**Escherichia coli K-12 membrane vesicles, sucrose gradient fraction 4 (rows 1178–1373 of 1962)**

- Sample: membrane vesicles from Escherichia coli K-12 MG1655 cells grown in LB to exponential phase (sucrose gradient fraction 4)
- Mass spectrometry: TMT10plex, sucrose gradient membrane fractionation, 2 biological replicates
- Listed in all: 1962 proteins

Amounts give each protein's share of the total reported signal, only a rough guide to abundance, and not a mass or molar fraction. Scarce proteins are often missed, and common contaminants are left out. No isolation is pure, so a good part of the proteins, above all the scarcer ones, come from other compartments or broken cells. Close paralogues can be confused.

1178. kbl, 2-amino-3-ketobutyrate coenzyme A ligase | 100 ppm
1179. insL1, Putative transposase InsL for insertion sequence element IS186A | 100 ppm
1180. narL, Nitrate/nitrite response regulator protein NarL | 100 ppm
1181. modB, Molybdenum transport system permease protein ModB | 100 ppm, annotated in: cell inner membrane
1182. araH, L-arabinose transport system permease protein AraH | 100 ppm, annotated in: cell inner membrane
1183. pliG, Inhibitor of g-type lysozyme | 100 ppm, annotated in: periplasm
1184. fliI, Flagellum-specific ATP synthase | 100 ppm, annotated in: cytoplasm
1185. dusA, tRNA-dihydrouridine(20/20a) synthase | 100 ppm
1186. cmk, Cytidylate kinase | 100 ppm, annotated in: cytoplasm
1187. tdh, L-threonine 3-dehydrogenase | 100 ppm, annotated in: cytoplasm
1188. gfcD, Uncharacterized lipoprotein GfcD | 100 ppm, annotated in: cell membrane
1189. ubiD, 3-octaprenyl-4-hydroxybenzoate carboxy-lyase | 99 ppm, annotated in: cell membrane
1190. ubiG, Ubiquinone biosynthesis O-methyltransferase | 99 ppm, annotated in: cytoplasm
1191. nrfC, Protein NrfC | 99 ppm, detected in 1 of 2
1192. rffH, Glucose-1-phosphate thymidylyltransferase 2 | 99 ppm
1193. pckA, Phosphoenolpyruvate carboxykinase (ATP) | 99 ppm, annotated in: cytoplasm
1194. ydcD, Uncharacterized protein YdcD | 99 ppm
1195. ygjP, UTP pyrophosphatase | 98 ppm
1196. ubiU, Ubiquinone biosynthesis protein UbiU | 98 ppm
1197. murA, UDP-N-acetylglucosamine 1-carboxyvinyltransferase | 98 ppm, annotated in: cytoplasm
1198. purC, Phosphoribosylaminoimidazole-succinocarboxamide synthase | 98 ppm
1199. ddlA, D-alanine--D-alanine ligase A | 98 ppm, annotated in: cytoplasm
1200. intA, Prophage integrase IntA | 97 ppm
1201. frsA, Esterase FrsA | 97 ppm
1202. queA, S-adenosylmethionine:tRNA ribosyltransferase-isomerase | 97 ppm, annotated in: cytoplasm
1203. crl, Sigma factor-binding protein Crl | 97 ppm, annotated in: cytoplasm
1204. fliG, Flagellar motor switch protein FliG | 97 ppm, annotated in: cell inner membrane and bacterial flagellum basal body
1205. gss, Bifunctional glutathionylspermidine synthetase/amidase | 97 ppm
1206. yncE, Uncharacterized protein YncE | 96 ppm
1207. yggE, Uncharacterized protein YggE | 96 ppm
1208. ycbJ, Uncharacterized protein YcbJ | 96 ppm
1209. yhiD, Putative magnesium transporter YhiD | 96 ppm, annotated in: cell inner membrane
1210. rfbX, Putative O-antigen transporter | 96 ppm, annotated in: cell inner membrane
1211. cysK, Cysteine synthase A | 95 ppm
1212. ybiW, Probable dehydratase YbiW | 95 ppm, detected in 1 of 2
1213. holA, DNA polymerase III subunit delta | 95 ppm
1214. yjeI, Uncharacterized protein YjeI | 94 ppm
1215. acpP, Acyl carrier protein | 94 ppm, annotated in: cytoplasm
1216. nikA, Nickel-binding periplasmic protein | 94 ppm, annotated in: periplasm
1217. deoC, Deoxyribose-phosphate aldolase | 94 ppm, annotated in: cytoplasm
1218. holB, DNA polymerase III subunit delta' | 94 ppm
1219. bamE, Outer membrane protein assembly factor BamE | 93 ppm, annotated in: cell outer membrane
1220. kdsA, 2-dehydro-3-deoxyphosphooctonate aldolase | 93 ppm, annotated in: cytoplasm
1221. fis, DNA-binding protein Fis | 93 ppm, annotated in: cytoplasm and nucleoid
1222. ilvH, Acetolactate synthase isozyme 3 small subunit | 93 ppm
1223. udp, Uridine phosphorylase | 92 ppm, annotated in: cytoplasm
1224. grpE, Protein GrpE | 92 ppm, annotated in: cytoplasm
1225. erfK, Probable L,D-transpeptidase ErfK/SrfK | 92 ppm, annotated in: periplasm
1226. yhhJ, Inner membrane transport permease YhhJ | 92 ppm, annotated in: cell inner membrane
1227. nlpC, Probable endopeptidase NlpC | 92 ppm, annotated in: cell membrane
1228. mrr, Type IV methyl-directed restriction enzyme EcoKMrr | 91 ppm
1229. fabY, Probable acyltransferase FabY | 91 ppm
1230. yghB, Inner membrane protein YghB | 91 ppm, annotated in: cell inner membrane
1231. lsrR, Transcriptional regulator LsrR | 91 ppm, annotated in: cytoplasm
1232. yggT, Uncharacterized protein YggT | 91 ppm, annotated in: cell membrane
1233. hyaA, Hydrogenase-1 small chain | 91 ppm, annotated in: cell inner membrane
1234. prfA, Peptide chain release factor RF1 | 90 ppm, annotated in: cytoplasm
1235. yecN, Inner membrane protein YecN | 90 ppm, annotated in: cell inner membrane
1236. kdgR, HTH-type transcriptional regulator KdgR | 90 ppm, annotated in: cytoplasm
1237. minE, Cell division topological specificity factor | 90 ppm
1238. cyoC, Cytochrome bo(3) ubiquinol oxidase subunit 3 | 89 ppm, annotated in: cell inner membrane
1239. speG, Spermidine N(1)-acetyltransferase | 89 ppm, annotated in: cytoplasm
1240. xerC, Tyrosine recombinase XerC | 88 ppm, annotated in: cytoplasm
1241. alaC, Glutamate-pyruvate aminotransferase AlaC | 88 ppm, annotated in: cytoplasm
1242. yciO, Uncharacterized protein YciO | 88 ppm
1243. yfiB, Putative lipoprotein YfiB | 88 ppm, annotated in: cell membrane
1244. yhaJ, Probable HTH-type transcriptional regulator YhaJ | 88 ppm
1245. ppsR, Phosphoenolpyruvate synthase regulatory protein | 88 ppm
1246. ynjA, Uncharacterized protein YnjA | 87 ppm
1247. yafS, Uncharacterized protein YafS | 87 ppm
1248. ispH, 4-hydroxy-3-methylbut-2-enyl diphosphate reductase | 87 ppm
1249. pepN, Aminopeptidase N | 87 ppm, annotated in: cell inner membrane
1250. mprA, Transcriptional repressor MprA | 87 ppm
1251. panZ, PanD regulatory factor | 87 ppm
1252. minC, Septum site-determining protein MinC | 86 ppm
1253. yhbY, RNA-binding protein YhbY | 86 ppm, annotated in: cytoplasm
1254. topB, DNA topoisomerase 3 | 86 ppm
1255. gpmA, 2,3-bisphosphoglycerate-dependent phosphoglycerate mutase | 86 ppm
1256. ade, Adenine deaminase | 85 ppm
1257. gsk, Guanosine-inosine kinase | 85 ppm
1258. lpxD, UDP-3-O-(3-hydroxymyristoyl)glucosamine N-acyltransferase | 85 ppm
1259. yicC, Endoribonuclease YicC | 85 ppm
1260. oxyR, DNA-binding transcriptional dual regulator OxyR | 85 ppm
1261. ybhP, Uncharacterized protein YbhP | 85 ppm
1262. fabR, HTH-type transcriptional repressor FabR | 85 ppm, annotated in: cytoplasm
1263. flgH, Flagellar L-ring protein | 85 ppm, annotated in: cell outer membrane and bacterial flagellum basal body
1264. slmA, Nucleoid occlusion factor SlmA | 85 ppm, annotated in: cytoplasm and nucleoid
1265. phoP, Transcriptional regulatory protein PhoP | 84 ppm, annotated in: cytoplasm
1266. fre, NAD(P)H-flavin reductase | 84 ppm
1267. argO, Arginine exporter protein ArgO | 84 ppm, annotated in: cell inner membrane
1268. yjjX, Inosine/xanthosine triphosphatase | 84 ppm
1269. cusR, Transcriptional regulatory protein CusR | 83 ppm, annotated in: cytoplasm
1270. fecC, Fe(3+) dicitrate transport system permease protein FecC | 83 ppm, annotated in: cell inner membrane
1271. prmB, Ribosomal protein uL3 glutamine methyltransferase | 83 ppm
1272. tsaB, tRNA threonylcarbamoyladenosine biosynthesis protein TsaB | 83 ppm, annotated in: cytoplasm
1273. hypB, Hydrogenase maturation factor HypB | 83 ppm
1274. rluF, Dual-specificity RNA pseudouridine synthase RluF | 83 ppm
1275. ychO, Uncharacterized protein YchO | 83 ppm, annotated in: periplasm
1276. rpmD, Large ribosomal subunit protein uL30 | 82 ppm
1277. recD, RecBCD enzyme subunit RecD | 82 ppm
1278. prlC, Oligopeptidase A | 82 ppm
1279. rsxD, Ion-translocating oxidoreductase complex subunit D | 82 ppm, annotated in: cell inner membrane
1280. yjjU, Uncharacterized protein YjjU | 82 ppm
1281. pspB, Phage shock protein B | 82 ppm, annotated in: cell inner membrane
1282. tktA, Transketolase 1 | 82 ppm
1283. ycfL, Uncharacterized protein YcfL | 81 ppm
1284. baeR, Transcriptional regulatory protein BaeR | 81 ppm, annotated in: cytoplasm
1285. lapA, Lipopolysaccharide assembly protein A | 81 ppm, annotated in: cell inner membrane
1286. yebQ, Uncharacterized transporter YebQ | 80 ppm, annotated in: cell inner membrane
1287. yqhC, HTH-type transcriptional regulator YqhC | 80 ppm
1288. hypD, Hydrogenase maturation factor HypD | 80 ppm
1289. uhpB, Signal transduction histidine-protein kinase/phosphatase UhpB | 80 ppm, annotated in: cell inner membrane
1290. yjiA, Zinc chaperone YjiA | 80 ppm
1291. proC, Pyrroline-5-carboxylate reductase | 79 ppm, annotated in: cytoplasm
1292. sieB, Superinfection exclusion protein B | 79 ppm, annotated in: cell inner membrane
1293. agp, Glucose-1-phosphatase | 79 ppm, annotated in: periplasm
1294. ybfA, Uncharacterized protein YbfA | 78 ppm
1295. amiB, N-acetylmuramoyl-L-alanine amidase AmiB | 78 ppm, annotated in: periplasm
1296. yhhW, Quercetin 2,3-dioxygenase | 78 ppm
1297. purM, Phosphoribosylformylglycinamidine cyclo-ligase | 78 ppm, annotated in: cytoplasm
1298. efeO, Iron uptake system component EfeO | 78 ppm, annotated in: periplasm
1299. cysN, Sulfate adenylyltransferase subunit 1 | 78 ppm
1300. rsxA, Ion-translocating oxidoreductase complex subunit A | 78 ppm, annotated in: cell inner membrane
1301. yegR, Uncharacterized protein YegR | 78 ppm
1302. srkA, Stress response kinase A | 77 ppm, annotated in: cytoplasm
1303. rnpA, Ribonuclease P protein component | 77 ppm
1304. nikE, Nickel import ATP-binding protein NikE | 77 ppm, annotated in: cell inner membrane
1305. cvpA, Colicin V production protein | 77 ppm, annotated in: cell inner membrane
1306. csrA, Carbon storage regulator | 77 ppm, annotated in: cytoplasm
1307. serA, D-3-phosphoglycerate dehydrogenase | 76 ppm
1308. yjiK, Uncharacterized protein YjiK | 76 ppm, annotated in: cell membrane
1309. frr, Ribosome-recycling factor | 76 ppm, annotated in: cytoplasm
1310. ykgH, Uncharacterized protein YkgH | 76 ppm, annotated in: cell membrane
1311. abpA, Anti-bacteriophage protein A | 76 ppm
1312. gnsB, Protein GnsB | 76 ppm
1313. yafK, Putative L,D-transpeptidase YafK | 75 ppm
1314. wbbL, Rhamnosyltransferase WbbL | 75 ppm
1315. norR, Anaerobic nitric oxide reductase transcription regulator NorR | 75 ppm
1316. hcaT, Probable 3-phenylpropionic acid transporter | 75 ppm, annotated in: cell inner membrane
1317. sodA, Superoxide dismutase [Mn] | 75 ppm
1318. infA, Translation initiation factor IF-1 | 75 ppm, annotated in: cytoplasm
1319. pepD, Cytosol non-specific dipeptidase | 75 ppm
1320. pgm, Phosphoglucomutase | 74 ppm, annotated in: cytoplasm
1321. aat, Leucyl/phenylalanyl-tRNA--protein transferase | 74 ppm, annotated in: cytoplasm
1322. amiA, N-acetylmuramoyl-L-alanine amidase AmiA | 74 ppm, annotated in: periplasm
1323. lrhA, Probable HTH-type transcriptional regulator LrhA | 74 ppm
1324. miaA, tRNA dimethylallyltransferase | 74 ppm
1325. gfcE, Putative polysaccharide export protein GfcE | 74 ppm, annotated in: cell outer membrane
1326. waaB, Lipopolysaccharide 1,6-galactosyltransferase | 74 ppm
1327. pgpB, Phosphatidylglycerophosphatase B | 73 ppm, annotated in: cell inner membrane and cell outer membrane
1328. dmlR, HTH-type transcriptional regulator DmlR | 73 ppm
1329. ynfE, Putative dimethyl sulfoxide reductase chain YnfE | 73 ppm, annotated in: cell membrane
1330. ilvB, Acetolactate synthase isozyme 1 large subunit | 73 ppm
1331. ybhA, Pyridoxal phosphate phosphatase YbhA | 72 ppm
1332. ratA, Ribosome association toxin RatA | 72 ppm
1333. groES, Co-chaperonin GroES | 72 ppm, annotated in: cytoplasm
1334. tyrB, Aromatic-amino-acid aminotransferase | 72 ppm, annotated in: cytoplasm
1335. rlmI, Ribosomal RNA large subunit methyltransferase I | 72 ppm, annotated in: cytoplasm
1336. rlmF, Ribosomal RNA large subunit methyltransferase F | 72 ppm, annotated in: cytoplasm
1337. hypE, Carbamoyl dehydratase HypE | 72 ppm
1338. mnmA, tRNA-specific 2-thiouridylase MnmA | 72 ppm, annotated in: cytoplasm
1339. hprR, Transcriptional regulatory protein HprR | 72 ppm, annotated in: cytoplasm
1340. hpt, Hypoxanthine phosphoribosyltransferase | 72 ppm, annotated in: cytoplasm
1341. abrB, Putative regulator AbrB | 72 ppm, detected in 1 of 2, annotated in: cell inner membrane
1342. entS, Enterobactin exporter EntS | 72 ppm, annotated in: cell inner membrane
1343. rsmA, Ribosomal RNA small subunit methyltransferase A | 71 ppm, annotated in: cytoplasm
1344. thrC, Threonine synthase | 71 ppm
1345. adiC, Arginine/agmatine antiporter | 71 ppm, annotated in: cell inner membrane
1346. bfr, Bacterioferritin | 71 ppm
1347. yieE, Uncharacterized protein YieE | 71 ppm
1348. rlmJ, Ribosomal RNA large subunit methyltransferase J | 71 ppm
1349. ahpF, Alkyl hydroperoxide reductase subunit F | 70 ppm
1350. ybgI, GTP cyclohydrolase 1 type 2 homolog | 70 ppm
1351. ihfA, Integration host factor subunit alpha | 70 ppm, annotated in: cytoplasm and nucleoid
1352. uidC, Membrane-associated protein UidC | 69 ppm, annotated in: cell outer membrane
1353. yniA, Probable ketoamine kinase YniA | 69 ppm
1354. arnC, Undecaprenyl-phosphate 4-deoxy-4-formamido-L-arabinose transferase | 69 ppm, annotated in: cell inner membrane
1355. ydhQ, Protein YdhQ | 69 ppm
1356. ddlB, D-alanine--D-alanine ligase B | 69 ppm, annotated in: cytoplasm
1357. tgt, Queuine tRNA-ribosyltransferase | 69 ppm
1358. iscR, HTH-type transcriptional regulator IscR | 69 ppm
1359. marC, UPF0056 inner membrane protein MarC | 68 ppm, annotated in: cell inner membrane
1360. ycaP, UPF0702 transmembrane protein YcaP | 68 ppm, annotated in: cell membrane
1361. dnaN, Beta sliding clamp | 68 ppm, annotated in: cytoplasm
1362. menF, Isochorismate synthase MenF | 68 ppm
1363. glnH, Glutamine-binding periplasmic protein | 68 ppm, annotated in: periplasm
1364. lsrD, Autoinducer 2 import system permease protein LsrD | 68 ppm, annotated in: cell inner membrane
1365. mdfA, Multidrug transporter MdfA | 68 ppm, annotated in: cell inner membrane
1366. radD, Putative DNA repair helicase RadD | 68 ppm
1367. corC, Magnesium and cobalt efflux protein CorC | 67 ppm
1368. darP, Dual-action ribosomal maturation protein DarP | 67 ppm, annotated in: cytoplasm
1369. menB, 1,4-dihydroxy-2-naphthoyl-CoA synthase | 67 ppm
1370. rdgC, Recombination-associated protein RdgC | 67 ppm, annotated in: cytoplasm and nucleoid
1371. gltA, Citrate synthase | 67 ppm
1372. yjjI, Uncharacterized protein YjjI | 66 ppm
1373. gltK, Glutamate/aspartate import permease protein GltK | 66 ppm, annotated in: cell inner membrane